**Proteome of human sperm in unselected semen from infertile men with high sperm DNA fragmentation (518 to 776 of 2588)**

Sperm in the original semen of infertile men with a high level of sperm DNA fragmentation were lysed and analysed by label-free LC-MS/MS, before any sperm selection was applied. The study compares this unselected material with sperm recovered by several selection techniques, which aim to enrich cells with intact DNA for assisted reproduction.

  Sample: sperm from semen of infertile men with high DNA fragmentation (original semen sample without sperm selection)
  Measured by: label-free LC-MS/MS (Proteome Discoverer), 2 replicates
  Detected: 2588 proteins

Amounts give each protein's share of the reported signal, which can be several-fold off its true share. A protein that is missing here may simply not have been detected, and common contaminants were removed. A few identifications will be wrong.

| gene | protein id | abundance (%) |
| --- | --- | --- |
| FAM209B | Q5JX69 | 0.03 |
| DPEP3 | A0A5F9ZHB4 | 0.03 |
| PSMC1 | P62191 | 0.03 |
| HSPA9 | A0A7I2V2S7 | 0.03 |
| ANXA6 | P08133 | 0.03 |
| RAB1B | Q9H0U4 | 0.03 |
| SPACA5 | Q96QH8 | 0.03 |
| PLS3 | P13797 | 0.029 |
| FKBP4 | Q02790 | 0.029 |
| MDH1 | P40925 | 0.029 |
| ERP29 | P30040 | 0.029 |
| PPP6R2 | O75170 | 0.029 |
| TUBA1C | F5H5D3 | 0.029 |
| CIMAP1A | Q96PU9 | 0.029 |
| IQUB | Q8NA54 | 0.029 |
| LRGUK | A0A2R8YEJ5 | 0.029 |
| CAPZB | B1AK88 | 0.029 |
| RPS9 | P46781 | 0.029 |
| PLIN3 | O60664 | 0.028 |
| RPS3A | P61247 | 0.028 |
| CFAP298-TCP10L | A0A669KAZ0 | 0.028 |
| ENKD1 | Q9H0I2 | 0.028 |
| TNFAIP8L3 | Q5GJ75 | 0.028 |
| RPLP2 | P05387 | 0.028 |
| MLF1 | P58340 | 0.028 |
| NUP210 | Q8TEM1 | 0.028 |
| BPNT1 | O95861 | 0.028 |
| PDCD6IP | Q8WUM4 | 0.028 |
| CA4 | P22748 | 0.028 |
| HNRNPM | A0A087X0X3 | 0.028 |
| OPLAH | O14841 | 0.028 |
| CFL1 | E9PK25 | 0.027 |
| FNDC8 | Q8TC99 | 0.027 |
| CPA5 | Q8WXQ8 | 0.027 |
| TBC1D24 | Q9ULP9 | 0.027 |
| LETM1 | O95202 | 0.027 |
| HDDC2 | Q7Z4H3 | 0.027 |
| CAT | P04040 | 0.027 |
| ACTBL2 | Q562R1 | 0.027 |
| CAPS | Q13938 | 0.027 |
| EFHB | Q8N7U6 | 0.027 |
| DNAH2 | Q9P225 | 0.027 |
| RPL3 | P39023 | 0.027 |
| ARFGEF2 | Q9Y6D5 | 0.027 |
| MYG1 | Q9HB07 | 0.027 |
| PPIA | P62937 | 0.026 |
| S100A9 | P06702 | 0.026 |
| S100A8 | P05109 | 0.026 |
| MYL12B | O14950 | 0.026 |
| PCBP1 | Q15365 | 0.026 |
| NEMF | G3V5V3 | 0.026 |
| ETFA | A0A8I5KYH4 | 0.026 |
| SPA17 | Q15506 | 0.026 |
| AK7 | Q96M32 | 0.026 |
| EQTN | Q9NQ60 | 0.026 |
| YWHAG | P61981 | 0.026 |
| GFPT1 | Q06210 | 0.026 |
| IL4I1 | Q96RQ9 | 0.026 |
| SEC23B | Q15437 | 0.026 |
| AKR1B1 | P15121 | 0.026 |
| SPEM1 | Q8N4L4 | 0.026 |
| PLA2G2A | A0A3B3IRX2 | 0.026 |
| OSBP2 | Q6ZN50 | 0.026 |
| NUCB2 | P80303 | 0.026 |
| CRAT | P43155 | 0.026 |
| EIF3CL | B5ME19 | 0.026 |
| HEATR1 | Q5T3Q7 | 0.026 |
| MARS1 | P56192 | 0.026 |
| MPST | P25325 | 0.025 |
| EIF3A | Q14152 | 0.025 |
| ACADVL | P49748 | 0.025 |
| RPL7 | P18124 | 0.025 |
| GLG1 | Q92896 | 0.025 |
| ECH1 | Q13011 | 0.025 |
| TUBB1 | Q9H4B7 | 0.025 |
| RNPEP | Q9H4A4 | 0.025 |
| NIBAN1 | Q9BZQ8 | 0.025 |
| SPINT3 | P49223 | 0.025 |
| KGD4 | P82909 | 0.025 |
| UGDH | O60701 | 0.025 |
| PSMC6 | A0A087X2I1 | 0.024 |
| SRPK1 | H3BLV9 | 0.024 |
| PRDX4 | Q13162 | 0.024 |
| NT5C1B | Q96P26 | 0.024 |
| APC2 | O95996 | 0.024 |
| RSPH6A | Q9H0K4 | 0.024 |
| DNAJC3 | Q13217 | 0.024 |
| SMTN | A0A087WVP4 | 0.024 |
| CD55 | B1AP13 | 0.024 |
| MME | P08473 | 0.024 |
| IQGAP1 | P46940 | 0.024 |
| SPATA6 | Q9NWH7 | 0.024 |
| KPNA2 | P52292 | 0.024 |
| ARF1 | P84077 | 0.024 |
| KIF9 | Q9HAQ2 | 0.024 |
| MVD | P53602 | 0.024 |
| DAO | P14920 | 0.024 |
| SPTAN1 | A0A0D9SF54 | 0.024 |
| RARS1 | P54136 | 0.024 |
| QARS1 | P47897 | 0.024 |
| NAMPT | A0A7P0T9I9 | 0.023 |
| GNAI3 | P08754 | 0.023 |
| COX4I1 | P13073 | 0.023 |
| ALDH7A1 | A0A1B0GTG2 | 0.023 |
| RND2 | P52198 | 0.023 |
| TSBP1 | A0A0G2JKA5 | 0.023 |
| PAICS | P22234 | 0.023 |
| DCTN1 | A0A804CDA6 | 0.023 |
| CD59 | A0A2U3TZL5 | 0.023 |
| PPIB | A0A7P0Z497 | 0.023 |
| TIMP3 | P35625 | 0.023 |
| KRT7 | P08729 | 0.023 |
| AOX1 | Q06278 | 0.023 |
| FARSB | Q9NSD9 | 0.023 |
| LZTFL1 | Q9NQ48 | 0.023 |
| RPLP0 | P05388 | 0.023 |
| CAPZA3 | Q96KX2 | 0.023 |
| MT-CO2 | P00403 | 0.023 |
| SMPD4 | Q9NXE4 | 0.023 |
| CAPN1 | P07384 | 0.023 |
| SLIT2 | O94813 | 0.023 |
| AK1 | P00568 | 0.022 |
| CYLC2 | Q14093 | 0.022 |
| ATP5PD | O75947 | 0.022 |
| DNAH10 | A0A669KB38 | 0.022 |
| RSPH9 | Q9H1X1 | 0.022 |
| TPM3 | A0A087WWU8 | 0.022 |
| PCDHA6 | Q9UN73 | 0.022 |
| CNTRL | Q5JVD1 | 0.022 |
| KIAA0319L | C9JVB2 | 0.022 |
| ALOX15B | I3L1D5 | 0.022 |
| GARIN4 | Q8IYT1 | 0.022 |
| RPL10 | X1WI28 | 0.022 |
| ACTL7A | Q9Y615 | 0.022 |
| LELP1 | Q5T871 | 0.022 |
| BLVRB | P30043 | 0.022 |
| CANX | A0A7P0TAE9 | 0.022 |
| ATP6V1B2 | P21281 | 0.022 |
| ANXA4 | P09525 | 0.022 |
| DNAH6 | Q9C0G6 | 0.022 |
| TPT1 | Q5W0H4 | 0.022 |
| FTMT | Q8N4E7 | 0.022 |
| DGKA | P23743 | 0.021 |
| SERPINB6 | P35237 | 0.021 |
| KLK2 | P20151 | 0.021 |
| PSMA2 | P25787 | 0.021 |
| MFGE8 | Q08431 | 0.021 |
| TMPRSS2 | C9J5Y1 | 0.021 |
| AHCY | P23526 | 0.021 |
| CCT6B | Q92526 | 0.021 |
| RPL27A | E9PLL6 | 0.021 |
| USP5 | P45974 | 0.021 |
| PRAF2 | O60831 | 0.021 |
| AARS1 | A0A6Q8PF33 | 0.021 |
| WDR62 | A0A7P0Z436 | 0.021 |
| ACTR1A | P61163 | 0.021 |
| AK8 | Q96MA6 | 0.021 |
| GGT1 | P19440 | 0.021 |
| TMED4 | Q7Z7H5 | 0.021 |
| HSPBP1 | Q9NZL4 | 0.021 |
| TKFC | Q3LXA3 | 0.021 |
| UBXN11 | Q5T124 | 0.021 |
| DPP3 | G3V180 | 0.021 |
| TXNDC2 | Q86VQ3 | 0.021 |
| GPD1L | Q8N335 | 0.021 |
| SPTBN2 | A0A087WYQ1 | 0.02 |
| SEC22B | O75396 | 0.02 |
| TRIP13 | Q15645 | 0.02 |
| A0A3B3ITX4 | A0A3B3ITX4 | 0.02 |
| CCDC6 | Q16204 | 0.02 |
| LIPI | A0A2Q2TCK2 | 0.02 |
| TMEM190 | Q8WZ59 | 0.02 |
| EIF4G3 | A0A8I5KV92 | 0.02 |
| ACO1 | P21399 | 0.02 |
| RHOA | P61586 | 0.02 |
| RPL13 | P26373 | 0.02 |
| TPTE | P56180 | 0.02 |
| CUTC | Q9NTM9 | 0.02 |
| LMNA | A0A6Q8PFJ0 | 0.02 |
| MLEC | Q14165 | 0.02 |
| SPMIP1 | A0A1B0GUX0 | 0.02 |
| GDI1 | P31150 | 0.02 |
| NME7 | Q9Y5B8 | 0.02 |
| GAS6 | Q14393 | 0.02 |
| SCEL | O95171 | 0.02 |
| HEXA | P06865 | 0.019 |
| DYNLL1 | P63167 | 0.019 |
| HDAC11 | B5MCQ6 | 0.019 |
| SPATA31F3 | A6NFA0 | 0.019 |
| ACAA2 | P42765 | 0.019 |
| PFKM | A0A2R8Y891 | 0.019 |
| AGRN | O00468 | 0.019 |
| BAG6 | A0A024RCR6 | 0.019 |
| WNK2 | Q9Y3S1 | 0.019 |
| VRK3 | Q8IV63 | 0.019 |
| GAA | P10253 | 0.019 |
| DKKL1 | Q9UK85 | 0.019 |
| DCTN2 | Q13561 | 0.019 |
| FARSA | Q9Y285 | 0.019 |
| ATP2C1 | P98194 | 0.019 |
| RPL4 | P36578 | 0.019 |
| FAF1 | Q9UNN5 | 0.019 |
| SPATA20 | A0A0U1RRL8 | 0.019 |
| PRKCSH | K7ELL7 | 0.019 |
| PGLYRP2 | Q96PD5 | 0.019 |
| FLNB | A0A804HK76 | 0.019 |
| DNAJC11 | Q9NVH1 | 0.019 |
| MDK | P21741 | 0.019 |
| PGP | A6NDG6 | 0.019 |
| VAPA | Q9P0L0 | 0.019 |
| CRISP2 | P16562 | 0.019 |
| ART3 | Q13508 | 0.018 |
| RCC1 | P18754 | 0.018 |
| DNAJB6 | O75190 | 0.018 |
| DNAJA3 | Q96EY1 | 0.018 |
| PATE4 | P0C8F1 | 0.018 |
| PPP2CB | P62714 | 0.018 |
| MNS1 | Q8NEH6 | 0.018 |
| CTSB | P07858 | 0.018 |
| RAB18 | Q9NP72 | 0.018 |
| NUP188 | Q5SRE5 | 0.018 |
| CSNK2A1 | E7EU96 | 0.018 |
| CHTF18 | A0A0D9SF58 | 0.018 |
| DNAJB13 | P59910 | 0.018 |
| PTGES3 | A0A087WYT3 | 0.018 |
| TEX101 | Q9BY14 | 0.018 |
| RPS18 | P62269 | 0.018 |
| CAP1 | Q01518 | 0.018 |
| ABHD10 | Q9NUJ1 | 0.018 |
| AP2A1 | O95782 | 0.018 |
| JAK2 | O60674 | 0.018 |
| NGLY1 | Q96IV0 | 0.017 |
| ALDH1A1 | P00352 | 0.017 |
| HIP1R | O75146 | 0.017 |
| RANGAP1 | P46060 | 0.017 |
| CLMN | Q96JQ2 | 0.017 |
| GNS | P15586 | 0.017 |
| AP3D1 | O14617 | 0.017 |
| PSMC4 | P43686 | 0.017 |
| STRAP | Q9Y3F4 | 0.017 |
| DNAI2 | Q9GZS0 | 0.017 |
| H2AZ2 | Q71UI9 | 0.017 |
| NUDC | Q9Y266 | 0.017 |
| H1-6 | P22492 | 0.017 |
| TUBA8 | C9J2C0 | 0.017 |
| MYOM1 | P52179 | 0.017 |
| COPB2 | H0Y938 | 0.017 |
| TNKS1BP1 | Q9C0C2 | 0.017 |
| ECI1 | P42126 | 0.017 |
| NAGK | Q9UJ70 | 0.017 |
| TPR | P12270 | 0.017 |
| AP2A2 | O94973 | 0.017 |
| NDUFAB1 | O14561 | 0.017 |
| SPATA31D3 | P0C874 | 0.017 |
| SUCLA2 | A0A2R8Y6Y7 | 0.017 |
| C1QBP | Q07021 | 0.017 |
| REEP6 | Q96HR9 | 0.017 |
| IARS1 | A0A804HL54 | 0.017 |
| RPL14 | P50914 | 0.017 |